**Rattus norvegicus Arhgef2 – Rho guanine nucleotide exchange factor 2**

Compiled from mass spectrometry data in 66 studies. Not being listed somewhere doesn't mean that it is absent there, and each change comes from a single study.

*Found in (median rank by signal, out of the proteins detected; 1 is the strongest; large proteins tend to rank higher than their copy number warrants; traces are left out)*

- cardiac fibroblasts  no. 440 of 2800 (1 study)
- heart primordium  no. 760 of 7200 (1 study)
- primitive heart tube  no. 780 of 7100 (1 study)
- frontal cortex  no. 750 of 5800 (2 studies, 650 to 860)
- NR8383 macrophages  no. 370 of 1300 (1 study)
- medial prefrontal cortex  no. 850 of 4500 (1 study)
- C6 cells  no. 490 of 1300 (1 study)
- hippocampus  no. 910 of 4200 (10 studies, middle half 820 to 1300)
- lateral septum  no. 880 of 3800 (1 study)
- NR8383 cells  no. 890 of 3700 (2 studies, 400 to 1400)
- neocortex  no. 970 of 3300 (1 study)
- astrocytes  no. 1100 of 3700 (1 study)
- cerebral cortex  no. 1200 of 3900 (1 study)
- medial amygdala  no. 1300 of 4500 (1 study)
- brain  no. 1200 of 3200 (7 studies, 870 to 1700)
- cortical neurons  no. 1400 of 4700 (1 study)
- spermatids  no. 1400 of 4200 (1 study)
- nucleus accumbens  no. 1700 of 5900 (2 studies, 1300 to 2200)
- cardiomyocytes  no. 1500 of 4000 (3 studies, 780 to 2600)
- spleen  no. 1200 of 2600 (1 study)
- thymus  no. 1500 of 3800 (1 study)
- Sertoli cells  no. 1600 of 4400 (1 study)
- spermatocytes  no. 1800 of 4300 (1 study)
- lung  no. 2000 of 5100 (3 studies, 1400 to 2500)
- trigeminal ganglion  no. 2000 of 4800 (1 study)
- PC12 cells  no. 1800 of 3600 (3 studies, 700 to 1900)
- neurointermediate lobe of pituitary  no. 2600 of 7400 (2 studies, 2000 to 3300)
- cerebellar white matter  no. 2200 of 4900 (1 study)
- R28 cells  no. 2100 of 4200 (1 study)
- liver  no. 2000 of 3500 (2 studies, 1600 to 2500)
- testis  no. 2000 of 2900 (3 studies, 1900 to 2600)
- spinal cord  no. 3000 of 6200 (3 studies, 2300 to 4100)
- bone marrow mesenchymal stromal cells  no. 3200 of 7300 (1 study)
- cerebellum molecular layer  no. 2700 of 5100 (1 study)
- atrial cardiomyocytes  no. 2600 of 4400 (1 study)
- glomerulus  no. 3100 of 6200 (1 study)
- cultured neuronal cells  no. 3200 of 6300 (1 study)
- heart  no. 3300 of 6400 (3 studies, 620 to 3700)
- submandibular gland  no. 3200 of 4700 (1 study)

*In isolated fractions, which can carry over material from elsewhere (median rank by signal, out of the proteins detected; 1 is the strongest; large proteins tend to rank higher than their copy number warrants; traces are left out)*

- L6 myoblasts, membranes  no. 330 of 6200 (1 study)
- prefrontal cortex, synaptosomes  no. 400 of 1800 (1 study)
- frontal cortex, synaptosomes  no. 780 of 6700 (1 study)
- hippocampus, synaptosomes  no. 460 of 2100 (1 study)
- cultured neurons, membranes  no. 510 of 2300 (1 study)
- hippocampus, synaptoneurosomes  no. 880 of 3800 (1 study)
- brain, synaptic vesicles  no. 880 of 3200 (1 study)

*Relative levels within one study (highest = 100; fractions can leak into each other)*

- brain 100, spleen 42, lung 33, testis 18, down to kidney 8
- lung 100, testis 74, kidney 34, skeletal muscle 27

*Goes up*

- Tbx18 transduction vs GFP transduction, in neonatal rat ventricular myocytes in culture: 1.3x (n=5)

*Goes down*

- angiotumoroid (tumor cells plus microvascular fragments) vs tumor cell spheroid, in angiotumoroids of primary rat breast tumor cells co-cultured with adipose-derived microvascular fragments in low-attachment culture vs spheroids of primary rat breast tumor cells grown in low-attachment culture: 1.7x (n=4)
- 7-day myotubes vs undifferentiated myoblasts, in membrane-enriched fraction of rat L6 myoblast cell line differentiated into myotubes: 1.4x (n=3)

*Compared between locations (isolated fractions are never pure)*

- synaptic vesicle fraction vs synaptosome fraction, in Rattus norvegicus brain: 2.3x lower (n=3)
- cardiac fibroblasts vs cardiomyocytes, in Rattus norvegicus: 2.1x higher (n=3)
- kidney vs lung, in Rattus norvegicus: 3.7x lower (n=8, technical repeats)
- tubules vs glomeruli, after ex vivo perifusion, in Rattus norvegicus: 5.1x lower (n=3)
- liver vs brain, in Rattus norvegicus: 5.9x lower (n=8, technical repeats)
- lung vs kidney, in Rattus norvegicus: 2.8x higher (n=4)
- testis vs kidney, in Rattus norvegicus: 2.2x higher (n=4)

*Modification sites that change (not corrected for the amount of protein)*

- S163 phosphorylation (Q5FVC2): hyperosmotic stress vs untreated, in differentiated rat L6 myotubes: 1.7x higher (n=3)
- S174 phosphorylation (Q5FVC2): aripiprazole vs untreated, in differentiated rat L6 myotubes: 2.3x higher (n=4)
- S177 phosphorylation (Q5FVC2): aripiprazole vs untreated, in differentiated rat L6 myotubes: 2.7x higher (n=4)
- S885 phosphorylation (Q5FVC2): hyperosmotic stress vs untreated, in differentiated rat L6 myotubes: 2.4x higher (n=3)